# Proteins in a guanidine-extracted matrix fraction of native rat spleen (1 to 240 of 480)

Native rat spleen was lyophilized, washed with high-salt buffer and dilute SDS to strip away loosely bound cellular material, and then extracted with guanidine hydrochloride to solubilize extracellular matrix proteins. It serves as the untreated reference for a detergent-decellularized splenic scaffold intended for spleen bioengineering. The spleen's red pulp is packed with blood, and its white pulp with lymphocytes, so cellular proteins are expected to persist in such an extract.

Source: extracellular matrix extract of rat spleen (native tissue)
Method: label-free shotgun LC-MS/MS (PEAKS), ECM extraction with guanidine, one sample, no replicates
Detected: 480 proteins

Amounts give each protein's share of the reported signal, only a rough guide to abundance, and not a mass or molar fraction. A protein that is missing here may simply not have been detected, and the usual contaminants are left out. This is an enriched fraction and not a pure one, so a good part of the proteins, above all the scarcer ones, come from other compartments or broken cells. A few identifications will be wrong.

1. Hba-a1 [B1H216]; 11%
2. Hba1 [P01946]; 11%
3. Actg1 [P63259]; 11%
4. Actb [P60711]; 11%
5. Myh9 [G3V6P7]; 5.6%
6. H4c2 [P62804]; 3.6%
7. Hist1h2bo [A0A0G2JXI9]; 1.9%
8. Histone H2B type 1 (Q00715); 1.9%
9. Hist1h2bd [D3ZWM5]; 1.9%
10. LOC102549061 [A0A0G2JXE0]; 1.9%
11. Hist1h2bl [M0R4L7]; 1.9%
12. Hist1h2bk [G3V9C7]; 1.9%
13. Hist1h2bq [G3V8B3]; 1.9%
14. Myl6 [A0A0G2K6J5]; 1.5%
15. Gapdh [P04797]; 1.3%
16. Col6a2 [F1LNH3]; 0.81%
17. LOC100360413 [M0R757]; 0.78%
18. Eef1a1 [P62630]; 0.78%
19. Atp5f1a [P15999]; 0.67%
20. Flna [C0JPT7]; 0.59%
21. LOC689064 [A0A1K0FUA6]; 0.59%
22. Hemoglobin subunit beta-2 (P11517); 0.59%
23. Hbb-b1 [Q6PDU6]; 0.55%
24. Zero beta-globin (Q63011); 0.55%
25. Atp5f1b [G3V6D3]; 0.51%
26. Col6a1 [D3ZUL3]; 0.45%
27. Col6a5 [A0A0G2JTX7]; 0.4%
28. Myh11 [E9PTU4]; 0.39%
29. Cp [G3V7K3]; 0.32%
30. Col1a1 [P02454]; 0.31%
31. Hspa8 [P63018]; 0.29%
32. Acta2 [P62738]; 0.28%
33. Ppia [P10111]; 0.28%
34. Vim [P31000]; 0.27%
35. Tpm4 [P09495]; 0.26%
36. Itgb2 [B2RYB8]; 0.26%
37. Igh-6 [Q4QQW0]; 0.26%
38. Ighm [F1LPW0]; 0.26%
39. Uncharacterized protein (A0A0G2JVP4); 0.26%
40. Uncharacterized protein (F1LM30); 0.26%
41. Hspg2 [F1LTJ5]; 0.26%
42. Coro1a [Q91ZN1]; 0.24%
43. NEWGENE_621351 [A0A0G2KAN1]; 0.24%
44. Col1a2 [F1LS40]; 0.24%
45. Tln1 [G3V852]; 0.23%
46. Prg2 [Q63189]; 0.23%
47. Pfn1 [P62963]; 0.22%
48. Lmna [G3V8L3]; 0.22%
49. Actn1 [Q9Z1P2]; 0.22%
50. Des [Q6P725]; 0.21%
51. Tpm3 [Q63610]; 0.21%
52. Hspd1 [P63039]; 0.2%
53. Cltc [P11442]; 0.2%
54. Pdia3 [P11598]; 0.2%
55. Hnrnpa2b1 [F1LM82]; 0.2%
56. Tpm2 [Q5FVG5]; 0.19%
57. Siglec1 [A0A0G2K320]; 0.19%
58. Hsp90b1 [A0A0A0MY09]; 0.19%
59. Actn4 [A0A0G2K013]; 0.18%
60. Cd36 [A0A096MJ39]; 0.18%
61. Fn1 [F1LST1]; 0.18%
62. Psap [Q6P7A4]; 0.17%
63. Ig kappa chain C region, B allele (P01835); 0.16%
64. LOC500183 [Q4KM66]; 0.16%
65. Ig-like domain-containing protein (B2RZB2); 0.16%
66. ENSRNOG00000070169 [A0A0G2JZW1]; 0.16%
67. AABR07060872.1 [A0A0H2UI36]; 0.16%
68. Gsn [Q68FP1]; 0.15%
69. H1-5 [D3ZBN0]; 0.14%
70. Hsp90ab1 [P34058]; 0.14%
71. Csrp1 [P47875]; 0.14%
72. Hspa5 [P06761]; 0.13%
73. Iqgap1 [G3V7Q7]; 0.13%
74. Rps8 [B2RYR8]; 0.13%
75. Bgn [P47853]; 0.13%
76. Nnt [Q5BJZ3]; 0.13%
77. Calr [P18418]; 0.13%
78. Hmgb1 [P63159]; 0.13%
79. LOC108349189 [D3ZCR3]; 0.13%
80. Hmg1l1 [A0A0G2K6P4]; 0.13%
81. Vdac1 [Q9Z2L0]; 0.12%
82. Prdx1 [Q63716]; 0.12%
83. Prdx1l1 [A0A0G2K3Z9]; 0.12%
84. Emilin1 [D3Z9E1]; 0.12%
85. Tgm2 [Q9WVJ6]; 0.12%
86. Eef2 [P05197]; 0.11%
87. Grn [G3V8V1]; 0.11%
88. Rpn1 [Q6P7A7]; 0.11%
89. Mvp [A0A140TAE0]; 0.1%
90. Tubb4b [G3V7C6]; 0.1%
91. Canx [P35565]; 0.1%
92. UBC [Q63654]; 0.099%
93. Rps27a [Q6PED0]; 0.099%
94. Uba52 [Q6P7R7]; 0.099%
95. Rps27a-ps28 [F1LU69]; 0.099%
96. Itga1 [P18614]; 0.098%
97. Hbb [A0A0G2JSW3]; 0.096%
98. Rps4x [X1WI37]; 0.095%
99. Np4 [Q62714]; 0.094%
100. Hnrnpa3 [Q6URK4]; 0.092%
101. LOC100909878 [D3ZLL8]; 0.092%
102. LOC691716 [A0A0G2K6I0]; 0.092%
103. Dermcidin (Q71DI1); 0.092%
104. Rps15a [P62246]; 0.092%
105. Rack1 [P63245]; 0.091%
106. Aldh2 [P11884]; 0.09%
107. B2m [P07151]; 0.09%
108. Lamp1 [P14562]; 0.088%
109. Col4a2 [F1M6Q3]; 0.086%
110. Hadha [Q64428]; 0.084%
111. Anxa3 [P14669]; 0.083%
112. Ran [P62828]; 0.082%
113. Ngp [D3ZY96]; 0.081%
114. Taf3 [Q6QI09]; 0.079%
115. Atp5f1c [P35435]; 0.079%
116. Ctsz [Q9R1T3]; 0.079%
117. Thbs1 [Q71SA3]; 0.077%
118. Blvrb [B5DF65]; 0.077%
119. Lgals5 [P47967]; 0.076%
120. Rps12 [Q6PDW1]; 0.074%
121. Macroh2a1 [Q02874]; 0.073%
122. H2afy [A0A140TAB4]; 0.073%
123. Pf4 [P06765]; 0.073%
124. Eif4a1 [Q6P3V8]; 0.073%
125. Hnrnpu [Q6IMY8]; 0.073%
126. LOC100360057 [Q6PDV8]; 0.073%
127. Tf [P12346]; 0.073%
128. Rps6 [M0RD75]; 0.071%
129. Hspb1 [P42930]; 0.07%
130. Tpm1 [Q923Z2]; 0.07%
131. Tufm [P85834]; 0.07%
132. LOC100359916 [M0R9K1]; 0.068%
133. Vdac2 [P81155]; 0.068%
134. Eno1 [M0R5J4]; 0.068%
135. Eif5a [Q3T1J1]; 0.068%
136. Fbn1 [G3V9M6]; 0.068%
137. Dpp4 [F1M7X5]; 0.067%
138. Rps3 [P62909]; 0.066%
139. Rac2 [Q5U1Y2]; 0.064%
140. Arpc2 [A0A0G2K9A2]; 0.064%
141. Serpinh1 [Q5RJR9]; 0.063%
142. Rplp2 [P02401]; 0.063%
143. LOC498555 [D4A4D5]; 0.063%
144. Lcp1 [Q5XI38]; 0.061%
145. Spta1 [Q6XDA1]; 0.061%
146. Pdia6 [Q63081]; 0.06%
147. Glul [P09606]; 0.058%
148. Fgg [P02680]; 0.057%
149. Cotl1 [B0BNA5]; 0.057%
150. Itgb1 [A0A0G2JSK5]; 0.056%
151. Gnai2 [Q5EEY4]; 0.056%
152. Rpl15 [P61314]; 0.055%
153. Fgb [P14480]; 0.055%
154. Uqcrc2 [P32551]; 0.054%
155. Tuba4a [Q5XIF6]; 0.053%
156. Slc25a5 [Q09073]; 0.052%
157. Hspa9 [P48721]; 0.05%
158. Cnp [A0A097BVJ5]; 0.05%
159. Gdpd2 [D3Z9K9]; 0.049%
160. Ca1 [B0BNN3]; 0.048%
161. Cd68 [Q4FZY1]; 0.048%
162. LOC100912027 [M0R7P0]; 0.048%
163. Rab5c [B0BNK1]; 0.048%
164. Rpl27 [P61354]; 0.048%
165. Itgb3 [Q8R2H2]; 0.048%
166. Mpo [A0A0G2K1A2]; 0.047%
167. Slc4a1 [P23562]; 0.047%
168. Rpsa [P38983]; 0.047%
169. Tubb5 [P69897]; 0.046%
170. Atp5f1d [G3V7Y3]; 0.046%
171. LOC100365839 [M0R6L4]; 0.046%
172. Rps3a [P49242]; 0.046%
173. Srsf1 [D4A9L2]; 0.046%
174. Lsp1 [Q4QQV6]; 0.045%
175. LOC100361259 [F1M2E9]; 0.045%
176. Rpl13 [P41123]; 0.045%
177. LOC100360491 [D3ZRM9]; 0.045%
178. Hnrnpa1 [Q6P6G9]; 0.044%
179. Tubb1 [M0R8B6]; 0.043%
180. Rpl6 [Q6P790]; 0.043%
181. 60S ribosomal protein L6 (F1LQS3); 0.043%
182. Clec4m [F1LM87]; 0.042%
183. Rps7 [P62083]; 0.042%
184. S100a8 [P50115]; 0.042%
185. Hmgb2 [P52925]; 0.041%
186. RGD1559962 [D3ZN59]; 0.041%
187. Plec [A0A0G2K1J5]; 0.04%
188. Rpl4 [P50878]; 0.04%
189. Rpl24 [A0A0H2UH99]; 0.04%
190. Ptprc [P04157]; 0.04%
191. Rpl3 [P21531]; 0.039%
192. Hsp90aa1 [P82995]; 0.039%
193. Arpc1b [O88656]; 0.039%
194. Anxa2 [Q07936]; 0.037%
195. Capzb [Q5XI32]; 0.037%
196. Aldoa [P05065]; 0.037%
197. Cap1 [Q08163]; 0.037%
198. Lmnb1 [G3V7U4]; 0.036%
199. Arpc4 [B2RZ72]; 0.036%
200. Prdx2 [P35704]; 0.036%
201. Cct5 [Q68FQ0]; 0.035%
202. Itgad [F1M8G4]; 0.035%
203. Rpl8 [P62919]; 0.035%
204. Rpl8l1 [D4A6W6]; 0.035%
205. Immt [A0A140TAG5]; 0.035%
206. P4hb [P04785]; 0.035%
207. Ldha [B5DEN4]; 0.035%
208. Fermt3 [B2GVB9]; 0.034%
209. Msn [A0A1W2Q6E9]; 0.034%
210. Clta [Q5PPP1]; 0.033%
211. Slc25a3 [P16036]; 0.033%
212. Rhoa [P61589]; 0.033%
213. Pcbp2 [Q4V8F6]; 0.032%
214. Efhd2 [Q4FZY0]; 0.032%
215. Rplp0 [P19945]; 0.032%
216. Tpi1 [P48500]; 0.032%
217. Lyc2 [A0A0G2K5X1]; 0.032%
218. Lum [P51886]; 0.032%
219. Cct6a [Q3MHS9]; 0.032%
220. Gnb2 [P54313]; 0.031%
221. Capza1 [B2GUZ5]; 0.031%
222. Arf1 [P84079]; 0.03%
223. Rpl7a [F1M013]; 0.03%
224. LOC108349606 [D3ZU22]; 0.03%
225. AC128901.1 [D4A6B9]; 0.03%
226. Arf3 [A0A0G2JV81]; 0.03%
227. Fcgr3a [A0A0G2K8U8]; 0.03%
228. Ndufs1 [Q66HF1]; 0.029%
229. Rps21 [A0A0G2JXC3]; 0.029%
230. Anxa6 [P48037]; 0.029%
231. LOC100359505 [D3ZSE0]; 0.029%
232. Sdha [Q920L2]; 0.029%
233. Sri [B0BNJ1]; 0.029%
234. Tardbp [I6L9G6]; 0.029%
235. Cox4i1 [P10888]; 0.028%
236. Cct3 [Q6P502]; 0.028%
237. Actr2 [Q5M7U6]; 0.028%
238. Epx [D3ZSY4]; 0.028%
239. Rt1da [Q6T4R6]; 0.027%
240. DA1 [A0A023IM59]; 0.027%

Haemoglobin chains, cytoplasmic actins, non-muscle myosin and histones lead the list, so this is a crude, matrix-enriched extract and not a pure matrisome, with a strong contribution from blood held in the red pulp. Matrix components still appear among the more abundant entries: collagen VI chains (alpha 1, 2 and 5), collagen I, the basement-membrane proteoglycan perlecan (Hspg2) and collagen IV alpha 2. Smooth-muscle proteins such as Myh11, smooth-muscle actin and desmin probably come from the splenic capsule, trabeculae and vessel walls. Values are each protein's share of the total signal in the extract, not absolute amounts.